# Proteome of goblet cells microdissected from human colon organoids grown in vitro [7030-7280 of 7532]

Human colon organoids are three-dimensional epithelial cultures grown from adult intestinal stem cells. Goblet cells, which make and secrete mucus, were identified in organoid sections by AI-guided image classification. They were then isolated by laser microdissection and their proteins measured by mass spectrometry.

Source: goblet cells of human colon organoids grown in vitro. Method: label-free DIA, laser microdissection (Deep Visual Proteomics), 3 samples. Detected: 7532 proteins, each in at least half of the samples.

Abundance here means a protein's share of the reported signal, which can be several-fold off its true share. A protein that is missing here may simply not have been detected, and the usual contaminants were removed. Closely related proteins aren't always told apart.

| Gene name | Description | Share (ppm) |
| --- | --- | --- |
| MAP4K3 | Mitogen-activated protein kinase kinase kinase kinase 3 | 6.2 |
| MLN | Promotilin | 6.2 |
| PCLAF | PCNA-associated factor | 6.2 |
| SYNE3 | Nesprin-3 | 6.2 |
| COL6A5 | Collagen alpha-5(VI) chain | 6.2 |
| CD320 | CD320 antigen | 6.2 |
| ZNF574 | Zinc finger protein 574 | 6.2 |
| MFSD5 | Molybdate-anion transporter | 6.2 |
| GCNT1 | Beta-1,3-galactosyl-O-glycosyl-glycoprotein beta-1,6-N-acetylglucosaminyltransferase | 6.2 |
| PUS3 | tRNA pseudouridine(38/39) synthase | 6.2 |
| IP6K1 | Inositol hexakisphosphate kinase 1 | 6.2 |
| MED27 | Mediator of RNA polymerase II transcription subunit 27 | 6.2 |
| FAM76B | Protein FAM76B | 6.2 |
| MX2 | Interferon-induced GTP-binding protein Mx2 | 6.2 |
| DENND2B | DENN domain-containing protein 2B | 6.2 |
| HAUS2 | HAUS augmin-like complex subunit 2 | 6.2 |
| MINDY3 | Ubiquitin carboxyl-terminal hydrolase MINDY-3 | 6.2 |
| CENPX | Centromere protein X | 6.2 |
| CCDC149 | Coiled-coil domain-containing protein 149 | 6.2 |
| JUN | Transcription factor Jun | 6.2 |
| APOBEC3C | DNA dC->dU-editing enzyme APOBEC-3C | 6.2 |
| MKLN1 | Muskelin | 6.2 |
| ELMO1 | Engulfment and cell motility protein 1 | 6.1 |
| FRS2 | Fibroblast growth factor receptor substrate 2 | 6.1 |
| ARR3 | Arrestin-C | 6.1 |
| ARHGAP42 | Rho GTPase-activating protein 42 | 6.1 |
| LYRM2 | LYR motif-containing protein 2 | 6.1 |
| LIAT1 | Protein LIAT1 | 6.1 |
| LIN54 | Protein lin-54 homolog | 6.1 |
| GAL | Galanin peptides | 6.1 |
| GUCY1A1 | Guanylate cyclase soluble subunit alpha-1 | 6.1 |
| PHLDB2 | Pleckstrin homology-like domain family B member 2 | 6.1 |
| CASP4 | Caspase-4 | 6.1 |
| BCL11B | B-cell lymphoma/leukemia 11B | 6.1 |
| TADA1 | Transcriptional adapter 1 | 6.1 |
| RNF11 | RING finger protein 11 | 6.1 |
| DENND4B | DENN domain-containing protein 4B | 6.1 |
| NECTIN4 | Nectin-4 | 6.1 |
| MAN2B2 | Epididymis-specific alpha-mannosidase | 6.1 |
| BLTP1 | Bridge-like lipid transfer protein family member 1 | 6.1 |
| MXRA7 | Matrix-remodeling-associated protein 7 | 6.1 |
| SMAD1 | Mothers against decapentaplegic homolog 1 | 6 |
| METTL5 | rRNA N(6)-adenosine-methyltransferase METTL5 | 6 |
| ELF2 | ETS-related transcription factor Elf-2 | 6 |
| TBC1D13 | TBC1 domain family member 13 | 6 |
| INPP5A | Inositol polyphosphate-5-phosphatase A | 6 |
| BICD2 | Protein bicaudal D homolog 2 | 6 |
| CREBBP | CREB-binding protein | 6 |
| NPDC1 | Neural proliferation differentiation and control protein 1 | 6 |
| POLR3B | DNA-directed RNA polymerase III subunit RPC2 | 6 |
| STXBP4 | Syntaxin-binding protein 4 | 6 |
| RSAD1 | Radical S-adenosyl methionine domain-containing protein 1, mitochondrial | 6 |
| ING5 | Inhibitor of growth protein 5 | 6 |
| TWNK | Twinkle mtDNA helicase | 6 |
| PRR14L | Protein PRR14L | 6 |
| MPDU1 | Mannose-P-dolichol utilization defect 1 protein | 6 |
| UBE2F | NEDD8-conjugating enzyme UBE2F | 6 |
| PSAPL1 | Proactivator polypeptide-like 1 | 5.9 |
| ARHGEF28 | Rho guanine nucleotide exchange factor 28 | 5.9 |
| PLCXD1 | PI-PLC X domain-containing protein 1 | 5.9 |
| RAB11FIP5 | Rab11 family-interacting protein 5 | 5.9 |
| COL28A1 | Collagen alpha-1(XXVIII) chain | 5.9 |
| MEN1 | Menin | 5.9 |
| LYSMD2 | LysM and putative peptidoglycan-binding domain-containing protein 2 | 5.9 |
| C1orf52 | UPF0690 protein C1orf52 | 5.9 |
| RNASE7 | Ribonuclease 7 | 5.9 |
| REST | RE1-silencing transcription factor | 5.9 |
| MOB3C | MOB kinase activator 3C | 5.9 |
| CEP95 | Centrosomal protein of 95 kDa | 5.9 |
| RBMS1 | RNA-binding motif, single-stranded-interacting protein 1 | 5.9 |
| BMP4 | Bone morphogenetic protein 4 | 5.9 |
| SAV1 | Protein salvador homolog 1 | 5.9 |
| ZBED1 | E3 SUMO-protein ligase ZBED1 | 5.8 |
| RPS6KB2 | Ribosomal protein S6 kinase beta-2 | 5.8 |
| CUL9 | Cullin-9 | 5.8 |
| PLA2G4F | Cytosolic phospholipase A2 zeta | 5.8 |
| PLIN4 | Perilipin-4 | 5.8 |
| MUTYH | Adenine DNA glycosylase | 5.8 |
| CDKN1A | Cyclin-dependent kinase inhibitor 1 | 5.8 |
| PWWP2A | PWWP domain-containing protein 2A | 5.8 |
| BRF1 | Transcription factor IIIB 90 kDa subunit | 5.8 |
| LURAP1L | Leucine rich adaptor protein 1-like | 5.8 |
| NRIP1 | Nuclear receptor-interacting protein 1 | 5.8 |
| TASOR2 | Protein TASOR 2 | 5.8 |
| TBPL1 | TATA box-binding protein-like 1 | 5.8 |
| ZSWIM8 | Zinc finger SWIM domain-containing protein 8 | 5.8 |
| MMP24OS | Protein MMP24OS | 5.7 |
| JMJD1C | Probable JmjC domain-containing histone demethylation protein 2C | 5.7 |
| ZMIZ2 | Zinc finger MIZ domain-containing protein 2 | 5.7 |
| COMP | Cartilage oligomeric matrix protein | 5.7 |
| PROSER1 | Proline and serine-rich protein 1 | 5.7 |
| TSR2 | Pre-rRNA-processing protein TSR2 homolog | 5.7 |
| PGCKA1 | PDCD10 and GCKIII kinases-associated protein 1 | 5.7 |
| SSBP3 | Single-stranded DNA-binding protein 3 | 5.7 |
| COX18 | Cytochrome c oxidase assembly protein COX18, mitochondrial | 5.7 |
| INPP5K | Inositol polyphosphate 5-phosphatase K | 5.7 |
| ELP6 | Elongator complex protein 6 | 5.7 |
| DDX59 | Probable ATP-dependent RNA helicase DDX59 | 5.7 |
| WASHC2C | WASH complex subunit 2C | 5.7 |
| ERICH1 | Glutamate-rich protein 1 | 5.7 |
| WDR91 | WD repeat-containing protein 91 | 5.7 |
| TDRKH | Tudor and KH domain-containing protein | 5.7 |
| NUDT14 | Uridine diphosphate glucose pyrophosphatase NUDT14 | 5.7 |
| ANKRD10 | Ankyrin repeat domain-containing protein 10 | 5.7 |
| FOXO3 | Forkhead box protein O3 | 5.7 |
| LDLRAP1 | Low density lipoprotein receptor adapter protein 1 | 5.6 |
| SLC15A4 | Solute carrier family 15 member 4 | 5.6 |
| SHROOM1 | Protein Shroom1 | 5.6 |
| RSAD2 | S-adenosylmethionine-dependent nucleotide dehydratase RSAD2 | 5.6 |
| PLA2G3 | Group 3 secretory phospholipase A2 | 5.6 |
| RPAP2 | Putative RNA polymerase II subunit B1 CTD phosphatase RPAP2 | 5.6 |
| SLCO2B1 | Solute carrier organic anion transporter family member 2B1 | 5.6 |
| RBSN | Rabenosyn-5 | 5.6 |
| RBL2 | Retinoblastoma-like protein 2 | 5.6 |
| SNX29 | Sorting nexin-29 | 5.6 |
| NYNRIN | Protein NYNRIN | 5.6 |
| ERCC6 | DNA excision repair protein ERCC-6 | 5.6 |
| CTIF | CBP80/20-dependent translation initiation factor | 5.6 |
| CFAP54 | Cilia- and flagella-associated protein 54 | 5.6 |
| MTERF3 | Transcription termination factor 3, mitochondrial | 5.6 |
| ANKRD16 | Ankyrin repeat domain-containing protein 16 | 5.6 |
| IFT56 | Intraflagellar transport protein 56 | 5.6 |
| SEC14L1 | SEC14-like protein 1 | 5.6 |
| BCAR3 | Breast cancer anti-estrogen resistance protein 3 | 5.5 |
| AMPD3 | AMP deaminase 3 | 5.5 |
| POGK | Pogo transposable element with KRAB domain | 5.5 |
| EMSY | BRCA2-interacting transcriptional repressor EMSY | 5.5 |
| CUEDC2 | CUE domain-containing protein 2 | 5.5 |
| NCOA1 | Nuclear receptor coactivator 1 | 5.5 |
| PTPRS | Receptor-type tyrosine-protein phosphatase S | 5.5 |
| FBXW11 | F-box/WD repeat-containing protein 11 | 5.5 |
| SPINDOC | Spindlin interactor and repressor of chromatin-binding protein | 5.5 |
| TMEM184A | Transmembrane protein 184A | 5.5 |
| RTL8C | Retrotransposon Gag-like protein 8C | 5.5 |
| NFYA | Nuclear transcription factor Y subunit alpha | 5.5 |
| TTC33 | Tetratricopeptide repeat protein 33 | 5.5 |
| ARHGEF17 | Rho guanine nucleotide exchange factor 17 | 5.5 |
| GSTM2 | Glutathione S-transferase Mu 2 | 5.5 |
| PRMT7 | Protein arginine N-methyltransferase 7 | 5.5 |
| ZBTB11 | Zinc finger and BTB domain-containing protein 11 | 5.4 |
| MITD1 | MIT domain-containing protein 1 | 5.4 |
| HMGN4 | High mobility group nucleosome-binding domain-containing protein 4 | 5.4 |
| IRF8 | Interferon regulatory factor 8 | 5.4 |
| ATF1 | Cyclic AMP-dependent transcription factor ATF-1 | 5.4 |
| ITGB7 | Integrin beta-7 | 5.4 |
| TIMELESS | Protein timeless homolog | 5.4 |
| QSER1 | Glutamine and serine-rich protein 1 | 5.4 |
| CCDC71L | Coiled-coil domain-containing protein 71L | 5.4 |
| GAL3ST1 | Galactosylceramide sulfotransferase | 5.4 |
| PDCD2 | Programmed cell death protein 2 | 5.4 |
| ARRB2 | Beta-arrestin-2 | 5.4 |
| HEMK2 | Methyltransferase HEMK2 | 5.4 |
| SLC12A8 | Solute carrier family 12 member 8 | 5.4 |
| KMT2B | Histone-lysine N-methyltransferase 2B | 5.4 |
| RBM38 | RNA-binding protein 38 | 5.4 |
| SNX11 | Sorting nexin-11 | 5.3 |
| OSBPL7 | Oxysterol-binding protein-related protein 7 | 5.3 |
| ZYG11B | Protein zyg-11 homolog B | 5.3 |
| SLC25A35 | Solute carrier family 25 member 35 | 5.3 |
| CCM2 | Cerebral cavernous malformations 2 protein | 5.3 |
| NAT2 | Arylamine N-acetyltransferase 2 | 5.3 |
| TTC12 | Tetratricopeptide repeat protein 12 | 5.3 |
| C2CD2L | Phospholipid transfer protein C2CD2L | 5.3 |
| USP53 | Ubiquitin carboxyl-terminal hydrolase 53 | 5.3 |
| SETX | Probable helicase senataxin | 5.3 |
| FAM110C | Protein FAM110C | 5.3 |
| MED9 | Mediator of RNA polymerase II transcription subunit 9 | 5.3 |
| AP4B1 | AP-4 complex subunit beta-1 | 5.3 |
| PIAS1 | E3 SUMO-protein ligase PIAS1 | 5.3 |
| CFAP92 | Isoform of Q9ULG3, Uncharacterized protein CFAP92 | 5.3 |
| GPS2 | G protein pathway suppressor 2 | 5.3 |
| WDR73 | Integrator complex assembly factor WDR73 | 5.2 |
| CACTIN | Splicing factor Cactin | 5.2 |
| TMCC3 | Transmembrane and coiled-coil domain protein 3 | 5.2 |
| RNASE4 | Ribonuclease 4 | 5.2 |
| PUS7L | Pseudouridylate synthase PUS7L | 5.2 |
| TMPPE | Transmembrane protein with metallophosphoesterase domain | 5.2 |
| ENTPD8 | Ectonucleoside triphosphate diphosphohydrolase 8 | 5.2 |
| PARD3B | Partitioning defective 3 homolog B | 5.2 |
| KMT2D | Histone-lysine N-methyltransferase 2D | 5.2 |
| PRB1 | Basic salivary proline-rich protein 1 | 5.2 |
| MBOAT2 | Membrane-bound glycerophospholipid O-acyltransferase 2 | 5.2 |
| SEMA3C | Semaphorin-3C | 5.2 |
| TMEM62 | Transmembrane protein 62 | 5.1 |
| APOL2 | Apolipoprotein L2 | 5.1 |
| STK35 | Serine/threonine-protein kinase 35 | 5.1 |
| SMCR8 | Guanine nucleotide exchange protein SMCR8 | 5.1 |
| UBN2 | Ubinuclein-2 | 5.1 |
| SLC5A1 | Sodium/glucose cotransporter 1 | 5.1 |
| ITPRIP | Inositol 1,4,5-trisphosphate receptor-interacting protein | 5.1 |
| ZNF644 | Zinc finger protein 644 | 5.1 |
| PEX7 | Peroxisomal targeting signal 2 receptor | 5.1 |
| IKBKE | Inhibitor of nuclear factor kappa-B kinase subunit epsilon | 5.1 |
| GRK6 | G protein-coupled receptor kinase 6 | 5.1 |
| GDPGP1 | GDP-D-glucose phosphorylase 1 | 5.1 |
| FOS | Protein c-Fos | 5.1 |
| DCBLD1 | Discoidin, CUB and LCCL domain-containing protein 1 | 5.1 |
| RIN3 | Ras and Rab interactor 3 | 5.1 |
| GXYLT1 | Glucoside xylosyltransferase 1 | 5.1 |
| TTI2 | TELO2-interacting protein 2 | 5.1 |
| GHRL | Appetite-regulating hormone | 5.1 |
| PTPN18 | Tyrosine-protein phosphatase non-receptor type 18 | 5.1 |
| DGKQ | Diacylglycerol kinase theta | 5 |
| WDR45 | WD repeat domain phosphoinositide-interacting protein 4 | 5 |
| RPS6KA5 | Ribosomal protein S6 kinase alpha-5 | 5 |
| ADRA2A | Alpha-2A adrenergic receptor | 5 |
| RUFY3 | Protein RUFY3 | 5 |
| APOBEC3G | DNA dC->dU-editing enzyme APOBEC-3G | 5 |
| MAP3K11 | Mitogen-activated protein kinase kinase kinase 11 | 5 |
| MAU2 | MAU2 chromatid cohesion factor homolog | 5 |
| MGRN1 | E3 ubiquitin-protein ligase MGRN1 | 5 |
| SCAI | Protein SCAI | 5 |
| FNDC3B | Fibronectin type III domain-containing protein 3B | 5 |
| CSPG4 | Chondroitin sulfate proteoglycan 4 | 5 |
| ATAD3B | ATPase family AAA domain-containing protein 3B | 5 |
| RAB17 | Ras-related protein Rab-17 | 5 |
| PCMTD2 | Protein-L-isoaspartate O-methyltransferase domain-containing protein 2 | 5 |
| AMD1 | S-adenosylmethionine decarboxylase proenzyme | 5 |
| TUBB4A | Tubulin beta-4A chain | 5 |
| EEIG2 | EEIG family member 2 | 5 |
| AEBP1 | Adipocyte enhancer-binding protein 1 | 5 |
| SH3RF1 | E3 ubiquitin-protein ligase SH3RF1 | 5 |
| PIK3IP1 | Phosphoinositide-3-kinase-interacting protein 1 | 4.9 |
| ARNT | Aryl hydrocarbon receptor nuclear translocator | 4.9 |
| UBE2L6 | Ubiquitin/ISG15-conjugating enzyme E2 L6 | 4.9 |
| UBXN2A | UBX domain-containing protein 2A | 4.9 |
| ATG2A | Autophagy-related protein 2 homolog A | 4.9 |
| CLDN1 | Claudin-1 | 4.9 |
| PIK3CG | Phosphatidylinositol 4,5-bisphosphate 3-kinase catalytic subunit gamma isoform | 4.9 |
| MEX3A | RNA-binding protein MEX3A | 4.9 |
| TRAF3 | TNF receptor-associated factor 3 | 4.9 |
| COX17 | Cytochrome c oxidase copper chaperone | 4.8 |
| PIK3CA | Phosphatidylinositol 4,5-bisphosphate 3-kinase catalytic subunit alpha isoform | 4.8 |
| ASAP1 | Arf-GAP with SH3 domain, ANK repeat and PH domain-containing protein 1 | 4.8 |
| SYNJ1 | Synaptojanin-1 | 4.8 |
| NOTCH3 | Neurogenic locus notch homolog protein 3 | 4.8 |
| MANBAL | Protein MANBAL | 4.8 |
| ANKRD26 | Ankyrin repeat domain-containing protein 26 | 4.8 |
| IPMK | Inositol polyphosphate multikinase | 4.8 |
| CHI3L1 | Chitinase-3-like protein 1 | 4.8 |
| SH2B3 | SH2B adapter protein 3 | 4.8 |
| LARP1B | La-related protein 1B | 4.8 |
| ANKRD13A | Ankyrin repeat domain-containing protein 13A | 4.8 |
| DPY19L3 | Protein C-mannosyl-transferase DPY19L3 | 4.8 |
| SLC29A2 | Equilibrative nucleoside transporter 2 | 4.7 |
| PGS1 | CDP-diacylglycerol--glycerol-3-phosphate 3-phosphatidyltransferase, mitochondrial | 4.7 |
| FSAF1 | 40S small subunit processome assembly factor 1 | 4.7 |
| C15orf40 | UPF0235 protein C15orf40 | 4.7 |
| TXNDC15 | Thioredoxin domain-containing protein 15 | 4.7 |
| BUB1B | Mitotic checkpoint serine/threonine-protein kinase BUB1 beta | 4.7 |
| CKAP2 | Cytoskeleton-associated protein 2 | 4.7 |